Title: Pseudomonas aeruginosa PA2491 Probable oxidoreductase

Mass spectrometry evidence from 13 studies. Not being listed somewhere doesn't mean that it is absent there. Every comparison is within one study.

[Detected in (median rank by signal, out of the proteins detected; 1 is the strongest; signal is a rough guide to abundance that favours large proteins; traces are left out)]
- cultured cells; #840 of 2800 (9 studies, middle half 470 to 1200)
- cultured cells (Pseudomonas aeruginosa with Pseudomonas phage WCHPA-P1); #990 of 3400 (1 study)
- cultured cells (Pseudomonas aeruginosa with Pseudomonas phage phiKZ); #1000 of 3000 (2 studies, 790 to 1300)
- intracellular in epithelial cells (Pseudomonas aeruginosa with Homo sapiens); #2700 of 4200 (1 study)

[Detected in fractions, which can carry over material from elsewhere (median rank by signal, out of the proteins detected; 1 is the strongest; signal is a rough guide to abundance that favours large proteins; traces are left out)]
- cultured cells, extracellular vesicles; #540 of 1800 (1 study)

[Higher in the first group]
- oxaborole-resistant mutant 11 vs wild type — Pseudomonas aeruginosa cultured in LB medium to early stationary phase — 11-fold (n=4)

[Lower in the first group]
- carbenicillin (4 h) vs untreated 4 h control — Pseudomonas aeruginosa clinical isolate LESB58 grown in cation-adjusted Mueller-Hinton broth — 1.9-fold (n=4)

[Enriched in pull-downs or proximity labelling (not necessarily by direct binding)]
- heme probe IW02 vs DMSO — probe-labelled, biotin-enriched proteins from Pseudomonas aeruginosa PAO1 cells — 2.1-fold (n=4)
- heme probe IW28 vs DMSO — probe-labelled, biotin-enriched proteins from Pseudomonas aeruginosa PAO1 cells — 2.1-fold (n=4)